# Proteins in dog distal colon mucus [1-446 of 3571]

This material is mucus scraped from the distal colon of dogs from a research colony and from a private home, collected after euthanasia. The colony animal's tissue was held in cold buffer for several hours beforehand. Scrapings contain shed epithelial cells together with the secreted mucus layer.

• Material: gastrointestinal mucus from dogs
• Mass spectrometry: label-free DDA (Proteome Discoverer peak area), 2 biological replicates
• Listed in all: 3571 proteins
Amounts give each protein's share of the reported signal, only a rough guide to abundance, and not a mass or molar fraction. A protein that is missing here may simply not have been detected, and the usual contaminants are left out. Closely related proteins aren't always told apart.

• CA1, Carbonic anhydrase	4%
• LOC609402, Uncharacterized protein	3.4%
• AFP, Serum albumin	2.4%
• ACTG1, Uncharacterized protein	2.1%
• QDPR, Quinoid dihydropteridine reductase	2%
• F1PRB0, IF rod domain-containing protein	1.8%
• ACTA2, Actin alpha 2, smooth muscle	1.7%
• J9P9J6, Uncharacterized protein	1.7%
• SULT1C3, Sulfotransferase	1.6%
• ACTBL2, Actin beta like 2	1.4%
• LOC100855540, Uncharacterized protein	1.3%
• PIGR, Uncharacterized protein	0.99%
• LOC100687054, Ig-like domain-containing protein	0.92%
• A0A5F4BU46, Histone H2B	0.88%
• DMBT1, Deleted in malignant brain tumors 1	0.76%
• H2BC13, Histone H2B	0.74%
• PPIE, Peptidyl-prolyl cis-trans isomerase E	0.72%
• KRT18, IF rod domain-containing protein	0.71%
• H4C7, Histone H4	0.66%
• H2AC18, Histone H2A	0.65%
• LGALS2, Galectin	0.64%
• JCHAIN, Joining chain of multimeric IgA and IgM	0.64%
• FABP1, FABP domain-containing protein	0.63%
• L7N0F2, Ig-like domain-containing protein	0.62%
• A0A5F4BVD1, Uncharacterized protein	0.61%
• IGHM, Immunoglobulin heavy constant mu	0.61%
• A0A5F4C4W3, Uncharacterized protein	0.58%
• CFL1, Cofilin 1	0.55%
• CLCA1, Chloride channel accessory 1	0.54%
• LDHA, L-lactate dehydrogenase	0.54%
• LOC477441, Glyceraldehyde-3-phosphate dehydrogenase	0.52%
• ATP5F1B, ATP synthase subunit beta	0.52%
• F1PK62, Peptidyl-prolyl cis-trans isomerase	0.5%
• PKM, Pyruvate kinase	0.49%
• H9GWA3, Uncharacterized protein	0.47%
• ZG16, Zymogen granule protein 16	0.47%
• H2AZ2, Histone H2A	0.47%
• E2RH46, Uncharacterized protein	0.46%
• H2AX, Histone H2A	0.45%
• GSTP1, Uncharacterized protein	0.45%
• J9PAA1, 14_3_3 domain-containing protein	0.45%
• AGR2, Anterior gradient 2, protein disulphide isomerase family member	0.45%
• SELENBP1, Selenium binding protein 1	0.44%
• ATP5F1A, ATP synthase subunit alpha	0.43%
• LOC100856515, PKS_ER domain-containing protein	0.43%
• LOC106557476, Tubulin alpha chain	0.42%
• ATP1A1, Sodium/potassium-transporting ATPase subunit alpha	0.4%
• HSPA8, Heat shock protein family A (Hsp70) member 8	0.38%
• LOC476006, Uncharacterized protein	0.37%
• A0A5F4BYJ5, Uncharacterized protein	0.37%
• PRDX6, Peroxiredoxin	0.36%
• ANXA2, Annexin	0.36%
• MYL6, Uncharacterized protein	0.36%
• HIST2H2AB, Histone H2A	0.36%
• ETHE1, ETHE1 persulfide dioxygenase	0.36%
• TTN, Titin	0.35%, detected in 1 of 2
• CDH17, Cadherin 17	0.34%
• HSPA2, Heat shock protein family A (Hsp70) member 2	0.34%
• ALDOA, Fructose-bisphosphate aldolase	0.33%
• SQOR, Pyr_redox_2 domain-containing protein	0.32%
• ATP1A3, Sodium/potassium-transporting ATPase subunit alpha	0.32%
• F1PX67, H15 domain-containing protein	0.31%
• RPS27A, Ubiquitin-like domain-containing protein	0.3%
• HSPA1L, Heat shock protein family A (Hsp70) member 1 like	0.3%
• IGKC, Immunoglobulin kappa constant	0.29%
• PFN1, Profilin	0.28%
• ABCF2, Histone H2B	0.28%
• TUBA4A, Tubulin alpha chain	0.28%
• TUBB4B, Tubulin beta chain	0.28%
• HSPA5, Heat shock protein family A (Hsp70) member 5	0.28%
• APOA1, Apolipoprotein A-I	0.27%
• VDAC2, Voltage dependent anion channel 2	0.27%
• A0A5F4CTJ2, L-lactate dehydrogenase	0.27%
• KRT42, IF rod domain-containing protein	0.27%
• A0A5F4D839, Gp_dh_N domain-containing protein	0.27%
• YWHAE, Tyrosine 3-monooxygenase/tryptophan 5-monooxygenase activation protein epsilon	0.26%
• TUBB, Tubulin beta chain	0.26%
• TUBB2B, Tubulin beta chain	0.26%
• YWHAB, Tyrosine 3-monooxygenase/tryptophan 5-monooxygenase activation protein beta	0.25%
• F1PLM3, Tubulin alpha chain	0.25%
• J9NWJ5, Thioredoxin	0.25%
• TUBB4A, Tubulin beta chain	0.24%
• LOC478220, Peptidase S1 domain-containing protein	0.24%
• ANPEP, Aminopeptidase	0.24%
• TCF25, Transcription factor 25	0.24%
• COX4I1, Cytochrome c oxidase subunit 4I1	0.23%
• YWHAQ, 14_3_3 domain-containing protein	0.23%
• TUBB6, Tubulin beta chain	0.23%
• HSP90AB1, Heat shock protein 90 alpha family class B member 1	0.22%
• KRT20, Keratin 20	0.22%
• EZR, FERM domain-containing protein	0.22%
• PKLR, Pyruvate kinase	0.22%
• YWHAH, Tyrosine 3-monooxygenase/tryptophan 5-monooxygenase activation protein eta	0.22%
• PRDX1, Peroxiredoxin	0.22%
• COX5B, Cytochrome c oxidase subunit 5B	0.22%
• AOC1, Amine oxidase	0.21%
• MYH9, Myosin-9	0.21%
• MDH2, Malate dehydrogenase	0.21%
• ATP1A4, Sodium/potassium-transporting ATPase subunit alpha	0.21%
• J9NV90, Pyruvate kinase	0.2%
• PDIA3, Protein disulfide-isomerase	0.2%
• MUC13, Mucin 13, cell surface associated	0.2%
• TAGLN2, Transgelin	0.2%
• CFL2, Cofilin 2	0.2%
• SLC25A5, Solute carrier family 25 member 5	0.19%
• EPCAM, Epithelial cell adhesion molecule	0.19%
• PAPSS2, 3'-phosphoadenosine 5'-phosphosulfate synthase 2	0.19%
• YWHAG, Tyrosine 3-monooxygenase/tryptophan 5-monooxygenase activation protein gamma	0.19%
• LGALS4, Galectin	0.19%
• SLC25A6, Solute carrier family 25 member 6	0.18%
• ACTN4, Actinin alpha 4	0.18%
• COX5A, Cytochrome c oxidase subunit 5A, mitochondrial	0.18%
• VIL1, Villin 1	0.18%
• J9P7L3, Peroxiredoxin	0.18%
• E2QZT7, 14_3_3 domain-containing protein	0.17%
• OCLN, Occludin	0.17%
• MYH14, Myosin heavy chain 14	0.17%
• J9P5N8, Gp_dh_N domain-containing protein	0.17%
• MYL12B, Uncharacterized protein	0.17%
• SERPINB1, Serpin family B member 1	0.17%
• J9NWG3, Histone H2B	0.16%
• TPI1, Triosephosphate isomerase	0.16%
• J9P051, GTP_EFTU_D3 domain-containing protein	0.16%
• PGK1, Phosphoglycerate kinase	0.16%
• UQCRC2, Ubiquinol-cytochrome c reductase core protein 2	0.16%
• RAB30, RAB30, member RAS oncogene family	0.16%
• RAB43, RAB43, member RAS oncogene family	0.16%
• TF, Transferrin	0.16%
• HSPD1, 60 kDa heat shock protein, mitochondrial	0.16%
• GSN, Gelsolin	0.16%
• CALM3, Calmodulin	0.15%
• PGAM1, Phosphoglycerate mutase	0.15%
• PLS1, Plastin 1	0.15%
• MYH11, Myosin heavy chain 11	0.15%
• ARF3, Uncharacterized protein	0.15%
• HSP90AA1, Heat shock protein 90 alpha family class A member 1	0.15%
• LMNA, Uncharacterized protein	0.15%
• CPA3, Carboxypeptidase B	0.15%
• ACO2, Aconitate hydratase, mitochondrial	0.15%
• MAOA, Amine oxidase	0.14%
• MAPKAPK5, MAPK activated protein kinase 5	0.14%
• MUC5B, Mucin 5B, oligomeric mucus/gel-forming	0.14%
• CALR, Calreticulin	0.14%
• OLFM4, Olfactomedin 4	0.14%
• A0A5F4C1C4, Uncharacterized protein	0.14%
• CKMT1A, Uncharacterized protein	0.14%
• P4HB, Protein disulfide-isomerase	0.14%
• RDX, Radixin	0.14%
• MSN, Moesin	0.14%
• ATP1B3, Sodium/potassium-transporting ATPase subunit beta	0.14%
• HSP90B1, Endoplasmin	0.13%
• BSG, Basigin	0.13%
• A0A5F4CSF0, Ig-like domain-containing protein	0.13%
• TPM3, Tropomyosin 3	0.13%
• MYL9, Myosin light chain 9	0.13%
• G1K268, Uncharacterized protein	0.13%
• ACTN1, Actinin alpha 1	0.13%
• LAP3, Leucine aminopeptidase 3	0.12%
• RAB1A, Ras-related protein Rab-1A	0.12%
• HADHB, Uncharacterized protein	0.12%
• ARHGDIA, Rho GDP dissociation inhibitor alpha	0.12%
• MPST, Mercaptopyruvate sulfurtransferase	0.11%
• AVIL, Advillin	0.11%
• AHNAK, AHNAK nucleoprotein	0.11%
• ATP12A, Sodium/potassium-transporting ATPase subunit alpha	0.11%
• DBI, Acyl-CoA-binding protein	0.11%
• TKT, Transketolase	0.11%
• TSPAN8, Tetraspanin	0.11%
• PRDX2, Peroxiredoxin	0.11%
• ATP1B1, Sodium/potassium-transporting ATPase subunit beta	0.11%
• ALDOC, Fructose-bisphosphate aldolase	0.11%
• SLC25A4, Solute carrier family 25 member 4	0.11%
• J9NYH5, Uncharacterized protein	0.11%
• ACTN2, Actinin alpha 2	0.11%
• ATP4A, Sodium/potassium-transporting ATPase subunit alpha	0.1%
• CLIC1, Chloride intracellular channel protein	0.1%
• MDH1, Malate dehydrogenase	0.1%
• TRAP1, TNF receptor associated protein 1	0.1%
• ARF4, ADP ribosylation factor 4	0.1%
• RAB33B, RAB33B, member RAS oncogene family	0.1%
• A0A5F4CHX9, ELFV_dehydrog domain-containing protein	0.1%
• LOC608760, UDPGT domain-containing protein	0.1%
• TPM1, Tropomyosin 1	0.1%
• PON2, Serum paraoxonase/arylesterase 2	0.099%
• SULT1A1, Sulfotransferase	0.099%
• ANXA8L1, Annexin	0.099%
• NT5C3A, 5'-nucleotidase	0.097%
• CLCA4, Chloride channel accessory 4	0.096%
• MYO1A, Myosin IA	0.095%
• GSTO1, Glutathione S-transferase omega 1	0.095%
• MAOB, Amine oxidase	0.095%
• ANXA4, Annexin	0.094%
• ALDH1B1, Aldehyde dehydrogenase 1 family member B1	0.093%
• HADHA, Hydroxyacyl-CoA dehydrogenase trifunctional multienzyme complex subunit alpha	0.092%
• ARF5, ADP ribosylation factor 5	0.092%
• CSNK1G1, Peptidyl-prolyl cis-trans isomerase	0.091%
• CLTC, Clathrin heavy chain	0.091%
• PRSS2, Peptidase S1 domain-containing protein	0.091%
• RAB10, Ras-related protein Rab-10	0.09%
• PLEC, Plectin	0.089%
• EPPK1, Uncharacterized protein	0.088%
• FKBP1A, Peptidylprolyl isomerase	0.088%
• ACADVL, Acyl-CoA dehydrogenase very long chain	0.088%
• EEF2, Eukaryotic translation elongation factor 2	0.088%
• IQGAP1, IQ motif containing GTPase activating protein 1	0.087%
• TPM2, Tropomyosin 2	0.087%
• TPM4, Tropomyosin 4	0.087%
• LRPAP1, LDL receptor related protein associated protein 1	0.087%
• HNRNPA2B1, Heterogeneous nuclear ribonucleoprotein A2/B1	0.086%
• MYH10, Myosin heavy chain 10	0.084%
• E2R4C5, Uncharacterized protein	0.084%
• VDAC1, Voltage dependent anion channel 1	0.083%
• CANX, Calnexin	0.083%
• VCP, Valosin containing protein	0.083%
• ALPI, Alkaline phosphatase	0.083%
• GDI2, Rab GDP dissociation inhibitor	0.082%
• ENO3, Enolase 3	0.082%
• A0A5F4DI44, Gp_dh_N domain-containing protein	0.081%
• CAP1, Adenylyl cyclase-associated protein	0.081%
• A0A5F4BSW0, Uncharacterized protein	0.081%
• RAB35, RAB35, member RAS oncogene family	0.08%
• F1PPD7, Glutamate dehydrogenase	0.08%
• PEBP1, Phosphatidylethanolamine-binding protein 1	0.079%
• LOC102151342, ATP synthase subunit d, mitochondrial	0.079%
• PLS3, Plastin 3	0.079%
• ACADM, Acyl-CoA dehydrogenase medium chain	0.079%
• A0A5F4CLB9, Ig-like domain-containing protein	0.079%
• E2RHH8, ATP synthase subunit d, mitochondrial	0.079%
• CDH1, Cadherin-1	0.079%
• A0A5F4C2K9, Rab GDP dissociation inhibitor	0.077%
• FAM162A, Family with sequence similarity 162 member A	0.077%
• ATP5PB, ATP synthase peripheral stalk-membrane subunit b	0.076%
• AHSG, Alpha 2-HS glycoprotein	0.076%
• FLNB, Filamin B	0.076%
• HK2, Hexokinase 2	0.076%
• LOC487375, Elongation factor 1-alpha	0.075%
• HSPA9, Stress-70 protein, mitochondrial	0.074%
• RAB14, RAB14, member RAS oncogene family	0.074%
• GFPT1, Glutamine--fructose-6-phosphate transaminase 1	0.073%
• KRT222, IF rod domain-containing protein	0.072%
• S100A10, S_100 domain-containing protein	0.072%
• ACTN3, Actinin alpha 3	0.072%
• PNP, Purine nucleoside phosphorylase	0.072%
• GPA33, Glycoprotein A33	0.072%
• KLK1, Peptidase S1 domain-containing protein	0.071%
• UGT1A6, UDPGT domain-containing protein	0.071%
• GDI1, Rab GDP dissociation inhibitor	0.071%
• GC, GC vitamin D binding protein	0.071%
• UQCRC1, Ubiquinol-cytochrome c reductase core protein 1	0.071%
• PDIA6, Protein disulfide isomerase family A member 6	0.07%
• ENO2, Enolase 2	0.07%
• HMGB1, High mobility group protein B1	0.07%
• TUFM, Elongation factor Tu	0.069%
• DPP4, Dipeptidyl peptidase 4	0.069%
• A0A5F4D567, Uncharacterized protein	0.069%
• LOC100686488, Uncharacterized protein	0.068%
• MEP1A, Meprin A subunit	0.067%
• CTNNA1, Catenin alpha 1	0.067%
• J9NZ09, Tr-type G domain-containing protein	0.066%
• J9NU04, Elongation factor 1-alpha	0.065%
• SULT1D1, Sulfotransferase	0.065%
• A0A5F4C2R6, Ig-like domain-containing protein	0.065%
• RPS8, 40S ribosomal protein S8	0.064%
• ABHD14B, Abhydrolase domain containing 14B	0.063%
• J9P549, Uncharacterized protein	0.063%
• RPSA, 40S ribosomal protein SA	0.063%
• HNRNPK, Heterogeneous nuclear ribonucleoprotein K	0.061%
• RAB4A, RAB4A, member RAS oncogene family	0.061%
• LCP1, Lymphocyte cytosolic protein 1	0.061%
• ACAT1, Acetyl-CoA acetyltransferase 1	0.06%
• SH3BGRL3, SH3 domain binding glutamate rich protein like 3	0.06%
• SERPINA1, Serpin family A member 1	0.06%
• A0A5F4C335, Ig-like domain-containing protein	0.06%
• AHCY, Adenosylhomocysteinase	0.059%
• A0A5F4CY61, Uncharacterized protein	0.059%
• ADH4, Alcohol dehydrogenase 4 (class II), pi polypeptide	0.059%
• ETFA, Electron transfer flavoprotein subunit alpha	0.059%
• STOM, Stomatin	0.059%
• LOC475937, Transaldolase	0.059%
• XPNPEP2, X-prolyl aminopeptidase 2	0.059%
• GCLC, Glutamate-cysteine ligase catalytic subunit	0.058%
• SLC9A3R1, Na(+)/H(+) exchange regulatory cofactor NHE-RF	0.058%
• A0A5F4D3E6, Ig-like domain-containing protein	0.058%
• B2M, Beta-2-microglobulin	0.058%
• ATP5O, Mitochondrial ATP synthase subunit OSCP subunit	0.057%
• ALDH1A1, Aldedh domain-containing protein	0.057%
• CDHR2, Cadherin related family member 2	0.057%
• PRDX3, Peroxiredoxin	0.057%
• DPEP1, Dipeptidase	0.057%
• CMPK1, UMP-CMP kinase	0.056%
• RAB8B, RAB8B, member RAS oncogene family	0.056%
• RAB3C, RAB3C, member RAS oncogene family	0.056%
• RAB3D, RAB3D, member RAS oncogene family	0.056%
• UQCRH, Cytochrome b-c1 complex subunit 6	0.055%
• CS, Citrate synthase	0.055%
• EIF4A2, Eukaryotic translation initiation factor 4A2	0.055%
• ECHS1, Enoyl-CoA hydratase, short chain 1	0.055%
• ME2, Malic enzyme	0.054%
• A0A5F4C6Z8, Ribos_L4_asso_C domain-containing protein	0.054%
• UGDH, UDP-glucose 6-dehydrogenase	0.054%
• RPL11, Ribosomal protein L11	0.054%
• CLTCL1, Clathrin heavy chain	0.054%
• SENP3, Uncharacterized protein	0.054%
• DLA88, Ig-like domain-containing protein	0.053%
• SUCLG2, Succinate--CoA ligase	0.053%
• ANXA11, Annexin	0.053%
• ATP5F1C, ATP synthase subunit gamma	0.052%
• MYO1B, Myosin IB	0.052%
• UQCR10, Ubiquinol-cytochrome c reductase, complex III subunit X	0.052%
• CA4, Carbonic anhydrase	0.051%
• C1QBP, Complement C1q binding protein	0.051%
• PDIA4, Protein disulfide-isomerase A4	0.051%
• ARPC2, Arp2/3 complex 34 kDa subunit	0.05%
• SLC25A3, Uncharacterized protein	0.05%
• HADH, Hydroxyacyl-CoA dehydrogenase	0.05%
• ACTR3, Actin related protein 3	0.05%
• A0A5F4CUF9, Succinate dehydrogenase [ubiquinone] iron-sulfur subunit, mitochondrial	0.05%
• AHCYL2, Adenosylhomocysteinase like 2	0.05%
• COQ10B, Coenzyme Q10B	0.049%
• A0A5F4CRU2, Ig-like domain-containing protein	0.049%
• IDH2, Isocitrate dehydrogenase	0.049%
• GPI, Glucose-6-phosphate isomerase	0.048%
• ACTR2, Actin-related protein 2	0.048%
• A0A5F4D5V0, Uncharacterized protein	0.048%
• IQGAP2, IQ motif containing GTPase activating protein 2	0.048%
• NME2, Nucleoside diphosphate kinase	0.048%
• F2Z4N1, Uncharacterized protein	0.047%
• CYB5R3, NADH-cytochrome b5 reductase	0.047%
• RPL7A, 60S ribosomal protein L7a	0.047%
• SLC26A3, Chloride anion exchanger	0.047%
• CAPZB, F-actin-capping protein subunit beta	0.047%
• AHCYL1, Adenosylhomocysteinase like 1	0.046%
• CORO1B, Coronin	0.046%
• WDR1, WD repeat domain 1	0.046%
• CNDP2, Carnosine dipeptidase 2	0.046%
• CTNND1, Catenin delta 1	0.046%
• NANS, N-acetylneuraminate synthase	0.046%
• CEACAM28, Uncharacterized protein	0.045%
• LTA4H, Leukotriene A(4) hydrolase	0.045%
• RPL22, Ribosomal protein L22	0.045%
• A0A5F4C4I9, Uncharacterized protein	0.045%
• ADH5, S-(hydroxymethyl)glutathione dehydrogenase	0.044%
• EEF1G, Uncharacterized protein	0.044%
• SI, Sucrase-isomaltase	0.044%
• UBA1, Ubiquitin like modifier activating enzyme 1	0.044%
• PYGB, Alpha-1,4 glucan phosphorylase	0.043%
• FH, Fumarate hydratase	0.043%
• J9P8Z3, ATP synthase subunit d, mitochondrial	0.043%
• LYPD8, LY6/PLAUR domain containing 8	0.043%
• A0A5F4D296, Uncharacterized protein	0.043%
• TST, Sulfurtransferase	0.043%
• HNRNPAB, Heterogeneous nuclear ribonucleoprotein A/B	0.042%
• C3, Complement C3	0.042%
• BPNT1, 3'(2'), 5'-bisphosphate nucleotidase 1	0.042%
• SERPINB6, Serpin family B member 6	0.042%
• HNRNPH1, Heterogeneous nuclear ribonucleoprotein H1	0.042%
• PPA1, Uncharacterized protein	0.041%
• HMGCS2, 3-hydroxy-3-methylglutaryl coenzyme A synthase	0.041%
• UQCRFS1, Cytochrome b-c1 complex subunit Rieske, mitochondrial	0.041%
• EEF1B2, Eukaryotic translation elongation factor 1 beta 2	0.041%
• A0A5F4BWZ1, Tr-type G domain-containing protein	0.04%
• RPL18, Ribosomal protein L18	0.04%
• CAPZA2, F-actin-capping protein subunit alpha-2	0.04%
• RAN, GTP-binding nuclear protein Ran	0.04%
• RPL27A, Ribosomal_L18e/L15P domain-containing protein	0.04%
• SCIN, Scinderin	0.04%
• TAGLN, Transgelin	0.04%
• RAB7A, Ras-related protein Rab-7a	0.04%
• FUCA1, Alpha-L-fucosidase	0.04%
• HNRNPD, Heterogeneous nuclear ribonucleoprotein D	0.04%
• ACSF2, Acyl-CoA synthetase family member 2	0.039%
• PGD, 6-phosphogluconate dehydrogenase, decarboxylating	0.039%
• ARPC4, Actin-related protein 2/3 complex subunit 4	0.039%
• NDUFS1, NADH:ubiquinone oxidoreductase core subunit S1	0.039%
• A0A5F4C0Q5, TPR_REGION domain-containing protein	0.039%
• MYO7B, Myosin VIIB	0.038%
• PDHA1, Pyruvate dehydrogenase E1 component subunit alpha, somatic form	0.038%
• FMO2, Dimethylaniline monooxygenase	0.038%
• HNRNPF, Heterogeneous nuclear ribonucleoprotein F	0.038%
• CRYZ, PKS_ER domain-containing protein	0.038%
• RPS4X, 40S ribosomal protein S4	0.038%
• ARPC5, Actin-related protein 2/3 complex subunit 5	0.038%
• C30H15orf48, Chromosome 30 C15orf48 homolog	0.038%
• PRDX4, Peroxiredoxin	0.037%
• RPN2, Dolichyl-diphosphooligosaccharide--protein glycosyltransferase subunit 2	0.037%
• ANXA7, Annexin	0.037%
• EPB41L3, Erythrocyte membrane protein band 4.1 like 3	0.037%
• TTC38, Tetratricopeptide repeat domain 38	0.037%
• NDRG1, N-myc downstream regulated 1	0.037%
• PHB, Prohibitin	0.036%
• IMMT, MICOS complex subunit MIC60	0.036%
• CYB5A, Cytochrome b5 heme-binding domain-containing protein	0.036%
• CPA1, Carboxypeptidase A1	0.036%, detected in 1 of 2
• NDUFV2, NADH dehydrogenase [ubiquinone] flavoprotein 2	0.036%
• AK2, Adenylate kinase 2, mitochondrial	0.036%
• CLDN4, Claudin	0.036%
• LIPF, Lipase	0.036%
• TKFC, Triokinase and FMN cyclase	0.036%
• E2RLZ4, 60S acidic ribosomal protein P0	0.036%
• RPL9, Ribosomal protein L9	0.036%
• HNRNPU, Heterogeneous nuclear ribonucleoprotein U	0.036%
• JUP, Uncharacterized protein	0.036%
• NME1, Nucleoside diphosphate kinase A	0.036%
• NDUFS3, NADH:ubiquinone oxidoreductase core subunit S3	0.035%
• GNPNAT1, Glucosamine 6-phosphate N-acetyltransferase	0.035%
• UQCRB, Cytochrome b-c1 complex subunit 7	0.035%
• RPL7, Uncharacterized protein	0.035%
• SRSF7, Serine and arginine rich splicing factor 7	0.035%
• ATP8A1, Phospholipid-transporting ATPase	0.035%, detected in 1 of 2
• MGAM, Maltase-glucoamylase	0.035%
• RPLP2, Uncharacterized protein	0.035%
• GMDS, GDP-mannose 4,6-dehydratase	0.035%
• EFHD1, EF-hand domain family member D1	0.035%
• HSDL2, Hydroxysteroid dehydrogenase like 2	0.035%
• J9NXN8, Uncharacterized protein	0.035%
• A0A5F4D0Q5, Gp_dh_N domain-containing protein	0.034%
• RBP2, Retinol binding protein 2	0.034%
• SUCLG1, Succinate--CoA ligase	0.034%
• CD79A, Uncharacterized protein	0.034%
• TUBAL3, Tubulin alpha chain	0.034%
• PSME1, Proteasome activator subunit 1	0.034%
• A0A5F4DB33, Uncharacterized protein	0.034%
• NDUFB10, NADH:ubiquinone oxidoreductase subunit B10	0.034%
• RNF31, Uncharacterized protein	0.034%, detected in 1 of 2
• RAB2A, Ras-related protein Rab-2A	0.033%
• S100P, S100 calcium binding protein P	0.033%
• LOC106558887, Ribosomal_L23eN domain-containing protein	0.033%
• RPLP0, 60S acidic ribosomal protein P0	0.033%
• CAPZA1, F-actin-capping protein subunit alpha	0.033%
• CYC1, Cytochrome c1	0.033%
• ANXA3, Annexin	0.033%
• PTGR1, Prostaglandin reductase 1	0.033%
• GLO1, Lactoylglutathione lyase	0.033%
• MVP, Uncharacterized protein	0.032%
• DLST, Dihydrolipoamide S-succinyltransferase	0.032%
• IDH1, Isocitrate dehydrogenase	0.032%
• ETFB, Electron transfer flavoprotein subunit beta	0.032%
• AIFM1, Apoptosis inducing factor mitochondria associated 1	0.032%
• EEF1D, Eukaryotic translation elongation factor 1 delta	0.032%
• A0A5F4BSL9, Uncharacterized protein	0.032%
• PDHB, Pyruvate dehydrogenase E1 component subunit beta	0.032%
• RPL17-C18orf32, RPL17-C18orf32 readthrough	0.032%
• PSMA5, Proteasome subunit alpha type	0.032%
• NEK9, NIMA related kinase 9	0.032%
• RPS26, 40S ribosomal protein S26	0.032%
• CASQ1, Calsequestrin	0.032%, detected in 1 of 2

Carbonic anhydrase 1 leads the list, and the sulfotransferase SULT1C3 also ranks high. Components of secretory antibody transport are prominent, namely the polymeric immunoglobulin receptor, the joining chain and IgM heavy chain, which reflects immunoglobulin secretion into the colonic lumen. Serum albumin is abundant as well.